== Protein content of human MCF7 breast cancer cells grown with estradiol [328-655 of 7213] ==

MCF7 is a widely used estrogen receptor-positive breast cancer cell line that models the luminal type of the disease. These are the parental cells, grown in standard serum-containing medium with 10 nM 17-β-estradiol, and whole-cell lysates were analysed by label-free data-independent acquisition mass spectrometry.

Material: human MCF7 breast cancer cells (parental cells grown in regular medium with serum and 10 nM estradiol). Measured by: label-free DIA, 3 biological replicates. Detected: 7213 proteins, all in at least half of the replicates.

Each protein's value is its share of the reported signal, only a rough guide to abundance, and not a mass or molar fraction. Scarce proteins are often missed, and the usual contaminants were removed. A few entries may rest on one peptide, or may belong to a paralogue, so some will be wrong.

rank,gene,accession,protein,amount (%)
328,SHMT2,P34897,"Serine hydroxymethyltransferase, mitochondrial",0.052
329,ENSA,O43768,Alpha-endosulfine,0.052
330,NAT10,Q9H0A0,RNA cytidine acetyltransferase,0.052
331,SLC1A5,Q15758,Neutral amino acid transporter B(0),0.052
332,EEF1D,P29692,Elongation factor 1-delta,0.052
333,USP5,P45974,Ubiquitin carboxyl-terminal hydrolase 5,0.051
334,RPL5,P46777,Large ribosomal subunit protein uL18,0.051
335,MARCKSL1,P49006,MARCKS-related protein,0.051
336,SET,Q01105,Protein SET,0.051
337,CYC1,P08574,"Cytochrome c1, heme protein, mitochondrial",0.05
338,ROBO1,Q9Y6N7,Roundabout homolog 1,0.05
339,XRCC6,P12956,X-ray repair cross-complementing protein 6,0.05
340,HNRNPUL2,Q1KMD3,Heterogeneous nuclear ribonucleoprotein U-like protein 2,0.05
341,PSMA1,P25786,Proteasome subunit alpha type-1,0.05
342,TOP1,P11387,DNA topoisomerase 1,0.05
343,GLRX3,O76003,Glutaredoxin-3,0.05
344,RPS26,P62854,Small ribosomal subunit protein eS26,0.05
345,SF3B1,O75533,Splicing factor 3B subunit 1,0.05
346,HYOU1,Q9Y4L1,Hypoxia up-regulated protein 1,0.049
347,CKMT1A,P12532,"Creatine kinase U-type, mitochondrial",0.049
348,RPL32,P62910,Large ribosomal subunit protein eL32,0.049
349,SERPINH1,P50454,Serpin H1,0.049
350,FKBP3,Q00688,Peptidyl-prolyl cis-trans isomerase FKBP3,0.049
351,RPL8,P62917,Large ribosomal subunit protein uL2,0.048
352,S100A11,P31949,Protein S100-A11,0.048
353,CCT7,Q99832,T-complex protein 1 subunit eta,0.048
354,RPS29,P62273,Small ribosomal subunit protein uS14,0.048
355,RPS6KB1,P23443,Ribosomal protein S6 kinase beta-1,0.048
356,HDGF,P51858,Hepatoma-derived growth factor,0.048
357,RAB11B,Q15907,Ras-related protein Rab-11B,0.048
358,SUMO3,P55854,Small ubiquitin-related modifier 3,0.048
359,SNRPB,P14678,Small nuclear ribonucleoprotein-associated proteins B and B',0.048
360,SLIRP,Q9GZT3,"SRA stem-loop-interacting RNA-binding protein, mitochondrial",0.048
361,DDOST,P39656,Dolichyl-diphosphooligosaccharide--protein glycosyltransferase 48 kDa subunit,0.048
362,TXNL1,O43396,Thioredoxin-like protein 1,0.048
363,RPS27L,Q71UM5,Ribosomal protein eS27-like,0.047
364,TACC2,E7EMZ9,Transforming acidic coiled-coil-containing protein 2,0.047
365,RPL35A,P18077,Large ribosomal subunit protein eL33,0.047
366,NARS1,O43776,"Asparagine--tRNA ligase, cytoplasmic",0.047
367,ATP5F1C,P36542,"ATP synthase F(1) complex subunit gamma, mitochondrial",0.047
368,MAT2A,P31153,S-adenosylmethionine synthase isoform type-2,0.047
369,UBE2I,P63279,SUMO-conjugating enzyme UBC9,0.047
370,ACTR2,P61160,Actin-related protein 2,0.046
371,PSMC3,P17980,26S proteasome regulatory subunit 6A,0.046
372,RNF20,Q5VTR2,E3 ubiquitin-protein ligase BRE1A,0.046
373,TMED9,Q9BVK6,Transmembrane emp24 domain-containing protein 9,0.046
374,P4HB,P07237,Protein disulfide-isomerase,0.046
375,SRP9,P49458,Signal recognition particle 9 kDa protein,0.046
376,SRSF6,Q13247,Serine/arginine-rich splicing factor 6,0.046
377,HNRNPA3,P51991,Heterogeneous nuclear ribonucleoprotein A3,0.046
378,MYH10,P35580,Myosin-10,0.046
379,FDPS,P14324,Farnesyl pyrophosphate synthase,0.045
380,GNB2,P62879,Guanine nucleotide-binding protein G(I)/G(S)/G(T) subunit beta-2,0.045
381,ARPC4,P59998,Actin-related protein 2/3 complex subunit 4,0.045
382,RHOC,P08134,Rho-related GTP-binding protein RhoC,0.045
383,PSMB6,P28072,Proteasome subunit beta type-6,0.045
384,PUF60,Q9UHX1,Poly(U)-binding-splicing factor PUF60,0.045
385,FBP2,O00757,"Fructose-1,6-bisphosphatase isozyme 2",0.045
386,PHB2,Q99623,Prohibitin-2,0.045
387,RAB5C,P51148,Ras-related protein Rab-5C,0.045
388,DDT,P30046,D-dopachrome decarboxylase,0.045
389,EIF5,P55010,Eukaryotic translation initiation factor 5,0.045
390,LTA4H,P09960,Leukotriene A-4 hydrolase,0.045
391,RPL21,P46778,Large ribosomal subunit protein eL21,0.045
392,OLA1,Q9NTK5,Obg-like ATPase 1,0.045
393,HNRNPU,Q00839,Heterogeneous nuclear ribonucleoprotein U,0.045
394,KARS1,Q15046,Lysine--tRNA ligase,0.044
395,U2AF2,P26368,Splicing factor U2AF 65 kDa subunit,0.044
396,ILF3,Q12906,Interleukin enhancer-binding factor 3,0.044
397,NRAS,P01111,GTPase NRas,0.044
398,PPP1CC,P36873,Serine/threonine-protein phosphatase PP1-gamma catalytic subunit,0.044
399,PSMC1,P62191,26S proteasome regulatory subunit 4,0.044
400,SRM,P19623,Spermidine synthase,0.044
401,SPTAN1,Q13813,"Spectrin alpha chain, non-erythrocytic 1",0.044
402,RPL11,P62913,Large ribosomal subunit protein uL5,0.044
403,RPL34,P49207,Large ribosomal subunit protein eL34,0.044
404,HNRNPL,P14866,Heterogeneous nuclear ribonucleoprotein L,0.044
405,AIMP2,Q13155,Aminoacyl tRNA synthase complex-interacting multifunctional protein 2,0.044
406,MCM3,P25205,DNA replication licensing factor MCM3,0.044
407,HARS1,P12081,"Histidine--tRNA ligase, cytoplasmic",0.044
408,TOMM40,O96008,Mitochondrial import receptor subunit TOM40 homolog,0.043
409,VAT1,Q99536,Synaptic vesicle membrane protein VAT-1 homolog,0.043
410,ATP5ME,P56385,"ATP synthase F(0) complex subunit e, mitochondrial",0.043
411,G3BP1,Q13283,Ras GTPase-activating protein-binding protein 1,0.043
412,SF3B3,Q15393,Splicing factor 3B subunit 3,0.042
413,NUP155,O75694,Nuclear pore complex protein Nup155,0.042
414,GOT1,P17174,"Aspartate aminotransferase, cytoplasmic",0.042
415,MAPRE1,Q15691,Microtubule-associated protein RP/EB family member 1,0.042
416,ETF1,P62495,Eukaryotic peptide chain release factor subunit 1,0.042
417,FEN1,P39748,Flap endonuclease 1,0.042
418,CAND1,Q86VP6,Cullin-associated NEDD8-dissociated protein 1,0.042
419,HYDIN,Q4G0P3,Hydrocephalus-inducing protein homolog,0.042
420,H1-10,Q92522,Histone H1.10,0.042
421,SSBP1,Q04837,"Single-stranded DNA-binding protein, mitochondrial",0.041
422,ATP5MG,O75964,"ATP synthase F(0) complex subunit g, mitochondrial",0.041
423,PPP1CA,P62136,Serine/threonine-protein phosphatase PP1-alpha catalytic subunit,0.041
424,H2AZ1/H2AZ2,P0C0S5,Histone H2A.Z,0.041
425,EEF1A2,Q05639,Elongation factor 1-alpha 2,0.041
426,EIF4G1,E7EUU4,Eukaryotic translation initiation factor 4 gamma 1,0.041
427,HDAC2,Q92769,Histone deacetylase 2,0.041
428,EIF3C,Q99613,Eukaryotic translation initiation factor 3 subunit C,0.041
429,DUT,P33316,"Deoxyuridine 5'-triphosphate nucleotidohydrolase, mitochondrial",0.041
430,HSD17B10,Q99714,3-hydroxyacyl-CoA dehydrogenase type-2,0.041
431,RBM14,Q96PK6,RNA-binding protein 14,0.041
432,ARF4,P18085,ADP-ribosylation factor 4,0.041
433,TARS1,P26639,"Threonine--tRNA ligase 1, cytoplasmic",0.04
434,GMPS,P49915,GMP synthase [glutamine-hydrolyzing],0.04
435,LAMP2,P13473,Lysosome-associated membrane glycoprotein 2,0.04
436,DSTN,P60981,Destrin,0.04
437,ILF2,Q12905,Interleukin enhancer-binding factor 2,0.04
438,PCNA,P12004,Proliferating cell nuclear antigen,0.04
439,GLOD4,F6TLX2,Glyoxalase domain-containing protein 4,0.04
440,ATP5PO,P48047,"ATP synthase peripheral stalk subunit OSCP, mitochondrial",0.04
441,COPA,P53621,Coatomer subunit alpha,0.04
442,ADRM1,Q16186,Proteasomal ubiquitin receptor ADRM1,0.039
443,CAPZA2,P47755,F-actin-capping protein subunit alpha-2,0.039
444,DHX9,Q08211,ATP-dependent RNA helicase A,0.039
445,VCL,P18206,Vinculin,0.039
446,SNRNP70,P08621,U1 small nuclear ribonucleoprotein 70 kDa,0.039
447,ETFA,P13804,"Electron transfer flavoprotein subunit alpha, mitochondrial",0.039
448,TXNDC5,Q8NBS9,Thioredoxin domain-containing protein 5,0.039
449,HPRT1,P00492,Hypoxanthine-guanine phosphoribosyltransferase,0.039
450,PFN2,P35080,Profilin-2,0.039
451,RNH1,P13489,Ribonuclease inhibitor,0.039
452,DDX6,P26196,Probable ATP-dependent RNA helicase DDX6,0.039
453,DCXR,Q7Z4W1,L-xylulose reductase,0.039
454,GSPT2,Q8IYD1,Eukaryotic peptide chain release factor GTP-binding subunit ERF3B,0.039
455,RTN4,Q9NQC3,Reticulon-4,0.039
456,UQCRC1,P31930,"Cytochrome b-c1 complex subunit 1, mitochondrial",0.039
457,SAR1B,Q9Y6B6,Small COPII coat GTPase SAR1B,0.039
458,COPB2,P35606,Coatomer subunit beta',0.038
459,PSMB2,P49721,Proteasome subunit beta type-2,0.038
460,PSMA6,P60900,Proteasome subunit alpha type-6,0.038
461,TLN1,Q9Y490,Talin-1,0.038
462,UQCRFS1,P47985,"Cytochrome b-c1 complex subunit Rieske, mitochondrial",0.038
463,ITGA2,P17301,Integrin alpha-2,0.038
464,RARS1,P54136,"Arginine--tRNA ligase, cytoplasmic",0.038
465,EDF1,O60869,Endothelial differentiation-related factor 1,0.038
466,IDH2,P48735,"Isocitrate dehydrogenase [NADP], mitochondrial",0.038
467,SRP14,P37108,Signal recognition particle 14 kDa protein,0.038
468,SURF4,O15260,Surfeit locus protein 4,0.038
469,CYCS,P99999,Cytochrome c,0.038
470,HK1,P19367,Hexokinase-1,0.038
471,EIF2S2,P20042,Eukaryotic translation initiation factor 2 subunit 2,0.037
472,CBX3,Q13185,Chromobox protein homolog 3,0.037
473,BLM,P54132,RecQ-like DNA helicase BLM,0.037
474,ACTR3,P61158,Actin-related protein 3,0.037
475,COX6C,P09669,Cytochrome c oxidase subunit 6C,0.037
476,CACYBP,Q9HB71,Calcyclin-binding protein,0.037
477,GART,P22102,Trifunctional purine biosynthetic protein adenosine-3,0.037
478,CSDE1,O75534,Cold shock domain-containing protein E1,0.037
479,PSMC5,P62195,26S proteasome regulatory subunit 8,0.037
480,ACOT7,O00154,Cytosolic acyl coenzyme A thioester hydrolase,0.037
481,RBMX,P38159,"RNA-binding motif protein, X chromosome",0.037
482,ETFB,P38117,Electron transfer flavoprotein subunit beta,0.036
483,RPS10P5,Q9NQ39,Putative ribosomal protein eS10-like,0.036
484,PAFAH1B3,Q15102,Platelet-activating factor acetylhydrolase IB subunit alpha1,0.036
485,GOT2,P00505,"Aspartate aminotransferase, mitochondrial",0.036
486,COMT,P21964,Catechol O-methyltransferase,0.036
487,NAXE,Q8NCW5,NAD(P)H-hydrate epimerase,0.036
488,ACP1,P24666,Low molecular weight phosphotyrosine protein phosphatase,0.036
489,RCC2,Q9P258,Protein RCC2,0.036
490,ALDH18A1,P54886,Delta-1-pyrroline-5-carboxylate synthase,0.036
491,NUDC,Q9Y266,Nuclear migration protein nudC,0.036
492,ITGB1,P05556,Integrin beta-1,0.036
493,GET3,O43681,ATPase GET3,0.036
494,FLNB,O75369,Filamin-B,0.036
495,PKN2,Q16513,Serine/threonine-protein kinase N2,0.036
496,CAPZA1,P52907,F-actin-capping protein subunit alpha-1,0.036
497,LGALS3,P17931,Galectin-3,0.036
498,CAP2,P40123,Adenylyl cyclase-associated protein 2,0.036
499,PSMD4,P55036,26S proteasome non-ATPase regulatory subunit 4,0.035
500,PSMA3,P25788,Proteasome subunit alpha type-3,0.035
501,GANAB,Q14697,Neutral alpha-glucosidase AB,0.035
502,DDB1,Q16531,DNA damage-binding protein 1,0.035
503,UBE2M,P61081,NEDD8-conjugating enzyme Ubc12,0.035
504,SEPTIN9,Q9UHD8,Septin-9,0.035
505,EIF3I,Q13347,Eukaryotic translation initiation factor 3 subunit I,0.035
506,RBM8A,Q9Y5S9,RNA-binding protein 8A,0.035
507,PSMA8,Q8TAA3,Proteasome subunit alpha-type 8,0.035
508,PABPN1,Q86U42,Polyadenylate-binding protein 2,0.035
509,RCC1,P18754,Regulator of chromosome condensation,0.035
510,FMR1,G3V0J0,"Fragile X mental retardation 1, isoform CRA_e",0.035
511,SON,P18583,Protein SON,0.035
512,RBM22,Q9NW64,Pre-mRNA-splicing factor RBM22,0.035
513,ATP1A1,P05023,Sodium/potassium-transporting ATPase subunit alpha-1,0.035
514,ECHS1,P30084,"Enoyl-CoA hydratase, mitochondrial",0.035
515,RBBP7,Q16576,Histone-binding protein RBBP7,0.034
516,PA2G4,Q9UQ80,Proliferation-associated protein 2G4,0.034
517,PDHA1,P08559,"Pyruvate dehydrogenase E1 component subunit alpha, somatic form, mitochondrial",0.034
518,ARCN1,P48444,Coatomer subunit delta,0.034
519,EPCAM,P16422,Epithelial cell adhesion molecule,0.034
520,SLC25A24,Q6NUK1,Mitochondrial adenyl nucleotide antiporter SLC25A24,0.034
521,CAD,P27708,Multifunctional protein CAD,0.034
522,ASNS,P08243,Asparagine synthetase [glutamine-hydrolyzing],0.034
523,SNRPC,P09234,U1 small nuclear ribonucleoprotein C,0.034
524,PSMB1,P20618,Proteasome subunit beta type-1,0.034
525,CAP1,Q01518,Adenylyl cyclase-associated protein 1,0.034
526,EIF3J,O75822,Eukaryotic translation initiation factor 3 subunit J,0.034
527,LAP3,P28838,Cytosol aminopeptidase,0.034
528,SNRPE,P62304,Small nuclear ribonucleoprotein E,0.034
529,TST,Q16762,Thiosulfate sulfurtransferase,0.033
530,SLC25A6,P12236,ADP/ATP translocase 3,0.033
531,ATP2A2,P16615,Sarcoplasmic/endoplasmic reticulum calcium ATPase 2,0.033
532,UBE2D2,P62837,Ubiquitin-conjugating enzyme E2 D2,0.033
533,ADH5,P11766,Alcohol dehydrogenase class-3,0.033
534,RBM4,Q9BWF3,RNA-binding protein 4,0.033
535,DDX1,Q92499,ATP-dependent RNA helicase DDX1,0.033
536,EIF3A,Q14152,Eukaryotic translation initiation factor 3 subunit A,0.033
537,TXN,P10599,Thioredoxin,0.033
538,SSB,P05455,Lupus La protein,0.033
539,NUDT21,O43809,Cleavage and polyadenylation specificity factor subunit 5,0.033
540,TPT1,P13693,Translationally-controlled tumor protein,0.033
541,SNU13,P55769,NHP2-like protein 1,0.033
542,CHLSN,Q9BRJ6,Protein cholesin,0.033
543,NDUFA4,O00483,Cytochrome c oxidase subunit NDUFA4,0.033
544,PARD6B,Q9BYG5,Partitioning defective 6 homolog beta,0.033
545,OTUB1,Q96FW1,Ubiquitin thioesterase OTUB1,0.032
546,HADH,Q16836,"Hydroxyacyl-coenzyme A dehydrogenase, mitochondrial",0.032
547,EIF6,P56537,Eukaryotic translation initiation factor 6,0.032
548,PSMA2,P25787,Proteasome subunit alpha type-2,0.032
549,DLST,P36957,"Dihydrolipoyllysine-residue succinyltransferase component of 2-oxoglutarate dehydrogenase complex, mitochondrial",0.032
550,PSMD11,O00231,26S proteasome non-ATPase regulatory subunit 11,0.032
551,RTCB,Q9Y3I0,RNA-splicing ligase RtcB homolog,0.032
552,HAPLN1,P10915,Hyaluronan and proteoglycan link protein 1,0.032
553,GALK1,P51570,Galactokinase,0.032
554,EIF3E,P60228,Eukaryotic translation initiation factor 3 subunit E,0.032
555,CNDP2,Q96KP4,Cytosolic non-specific dipeptidase,0.032
556,SNRPD1,P62314,Small nuclear ribonucleoprotein Sm D1,0.032
557,IDH3A,P50213,"Isocitrate dehydrogenase [NAD] subunit alpha, mitochondrial",0.032
558,RAB10,P61026,Ras-related protein Rab-10,0.032
559,SULT2B1,O00204,Sulfotransferase 2B1,0.032
560,H2BC12/H2BC5/H2BC4/…,O60814,Histone H2B type 1-K,0.032
561,CNBP,P62633,CCHC-type zinc finger nucleic acid binding protein,0.032
562,RBM3,P98179,RNA-binding protein 3,0.032
563,EIF2S3,P41091,Eukaryotic translation initiation factor 2 subunit 3,0.031
564,VAPA,Q9P0L0,Vesicle-associated membrane protein-associated protein A,0.031
565,DYNLL1,P63167,"Dynein light chain 1, cytoplasmic",0.031
566,PSMB4,P28070,Proteasome subunit beta type-4,0.031
567,RABIF,P47224,Guanine nucleotide exchange factor MSS4,0.031
568,NUCKS1,Q9H1E3,Nuclear ubiquitous casein and cyclin-dependent kinase substrate 1,0.031
569,STUB1,Q9UNE7,E3 ubiquitin-protein ligase CHIP,0.031
570,AIMP1,Q12904,Aminoacyl tRNA synthase complex-interacting multifunctional protein 1,0.031
571,DDX17,Q92841,Probable ATP-dependent RNA helicase DDX17,0.031
572,CAPN1,P07384,Calpain-1 catalytic subunit,0.031
573,HADHA,P40939,"Trifunctional enzyme subunit alpha, mitochondrial",0.031
574,S100A6,P06703,Protein S100-A6,0.03
575,NUDT5,Q9UKK9,ADP-sugar pyrophosphatase,0.03
576,G6PD,P11413,Glucose-6-phosphate 1-dehydrogenase,0.03
577,CSRP1,P21291,Cysteine and glycine-rich protein 1,0.03
578,RAB6A,P20340,Ras-related protein Rab-6A,0.03
579,FDFT1,P37268,Squalene synthase,0.03
580,DDX21,Q9NR30,Nucleolar RNA helicase 2,0.03
581,HNRNPH2,P55795,Heterogeneous nuclear ribonucleoprotein H2,0.03
582,UFD1,Q92890,Ubiquitin recognition factor in ER-associated degradation protein 1,0.03
583,PTPA,Q15257,Serine/threonine-protein phosphatase 2A activator,0.03
584,PSMC2,P35998,26S proteasome regulatory subunit 7,0.03
585,SEPTIN2,Q15019,Septin-2,0.03
586,SARNP,P82979,SAP domain-containing ribonucleoprotein,0.03
587,ACLY,P53396,ATP-citrate synthase,0.03
588,PYCARD,Q9ULZ3,Apoptosis-associated speck-like protein containing a CARD,0.03
589,NAPA,P54920,Alpha-soluble NSF attachment protein,0.03
590,PSMD2,Q13200,26S proteasome non-ATPase regulatory subunit 2,0.03
591,PSMD9,O00233,26S proteasome non-ATPase regulatory subunit 9,0.029
592,MATR3,P43243,Matrin-3,0.029
593,PPID,Q08752,Peptidyl-prolyl cis-trans isomerase D,0.029
594,MYH14,Q7Z406,Myosin-14,0.029
595,TMX1,Q9H3N1,Thioredoxin-related transmembrane protein 1,0.029
596,RTRAF,Q9Y224,"RNA transcription, translation and transport factor protein",0.029
597,PAFAH1B2,P68402,Platelet-activating factor acetylhydrolase IB subunit alpha2,0.029
598,GRB2,P62993,Growth factor receptor-bound protein 2,0.029
599,SF3B2,Q13435,Splicing factor 3B subunit 2,0.029
600,OAT,P04181,"Ornithine aminotransferase, mitochondrial",0.029
601,PSME2,Q9UL46,Proteasome activator complex subunit 2,0.029
602,RBBP5,Q15291,Retinoblastoma-binding protein 5,0.029
603,IDH1,O75874,Isocitrate dehydrogenase [NADP] cytoplasmic,0.029
604,VPS4B,O75351,Vacuolar protein sorting-associated protein 4B,0.029
605,CMPK1,P30085,UMP-CMP kinase,0.029
606,CIRBP,Q14011,Cold-inducible RNA-binding protein,0.029
607,RRM2,P31350,Ribonucleoside-diphosphate reductase subunit M2,0.029
608,LAMP1,P11279,Lysosome-associated membrane glycoprotein 1,0.029
609,BZW2,Q9Y6E2,eIF5-mimic protein 1,0.028
610,CTNNA1,P35221,Catenin alpha-1,0.028
611,PSMB3,P49720,Proteasome subunit beta type-3,0.028
612,HM13,Q8TCT9,Signal peptide peptidase,0.028
613,DHX16,O60231,Pre-mRNA-splicing factor ATP-dependent RNA helicase DHX16,0.028
614,API5,Q9BZZ5,Apoptosis inhibitor 5,0.028
615,PRPF8,Q6P2Q9,Pre-mRNA-processing-splicing factor 8,0.028
616,AK2,P54819,"Adenylate kinase 2, mitochondrial",0.028
617,MTHFD2,P13995,"Bifunctional methylenetetrahydrofolate dehydrogenase/cyclohydrolase, mitochondrial",0.028
618,NDUFS6,O75380,"NADH dehydrogenase [ubiquinone] iron-sulfur protein 6, mitochondrial",0.028
619,SPCS2,Q15005,Signal peptidase complex subunit 2,0.028
620,ABCE1,P61221,ATP-binding cassette sub-family E member 1,0.028
621,DNAJA1,P31689,DnaJ homolog subfamily A member 1,0.028
622,GSPT1,P15170,Eukaryotic peptide chain release factor GTP-binding subunit ERF3A,0.028
623,PSMD14,O00487,26S proteasome non-ATPase regulatory subunit 14,0.028
624,ELAVL1,Q15717,ELAV-like protein 1,0.028
625,H1-0,P07305,Histone H1.0,0.028
626,RSL1D1,O76021,Ribosomal L1 domain-containing protein 1,0.028
627,ADK,P55263,Adenosine kinase,0.028
628,PSMC6,P62333,26S proteasome regulatory subunit 10B,0.028
629,GLUD1,P00367,"Glutamate dehydrogenase 1, mitochondrial",0.028
630,PSMB7,Q99436,Proteasome subunit beta type-7,0.028
631,IDE,P14735,Insulin-degrading enzyme,0.027
632,PPME1,Q9Y570,Protein phosphatase methylesterase 1,0.027
633,TMED10,P49755,Transmembrane emp24 domain-containing protein 10,0.027
634,UQCR10,Q9UDW1,Cytochrome b-c1 complex subunit 9,0.027
635,PNP,P00491,Purine nucleoside phosphorylase,0.027
636,THOP1,P52888,Thimet oligopeptidase,0.027
637,BSG,P35613,Basigin,0.027
638,NAP1L1,P55209,Nucleosome assembly protein 1-like 1,0.027
639,SEC61B,P60468,Protein transport protein Sec61 subunit beta,0.027
640,FTSJ3,Q8IY81,pre-rRNA 2'-O-ribose RNA methyltransferase FTSJ3,0.027
641,GTF2I,P78347,General transcription factor II-I,0.027
642,NANS,Q9NR45,N-acetylneuraminate-9-phosphate synthase,0.027
643,PRRC2C,E7EPN9,Protein PRRC2C,0.027
644,U2AF1,Q01081,Splicing factor U2AF 35 kDa subunit,0.027
645,DLD,P09622,"Dihydrolipoyl dehydrogenase, mitochondrial",0.027
646,PSMD12,O00232,26S proteasome non-ATPase regulatory subunit 12,0.027
647,ABAT,P80404,"4-aminobutyrate aminotransferase, mitochondrial",0.027
648,PQBP1,O60828,Polyglutamine-binding protein 1,0.027
649,NSUN2,Q08J23,RNA cytosine C(5)-methyltransferase NSUN2,0.027
650,DNPH1,O43598,5-hydroxymethyl-dUMP N-hydrolase,0.027
651,SNX3,O60493,Sorting nexin-3,0.027
652,SART3,A0A499FI31,Squamous cell carcinoma antigen recognized by T-cells 3,0.027
653,RAB1A,P62820,Ras-related protein Rab-1A,0.027
654,PCMT1,P22061,Protein-L-isoaspartate(D-aspartate) O-methyltransferase,0.027
655,SF3A3,Q12874,Splicing factor 3A subunit 3,0.027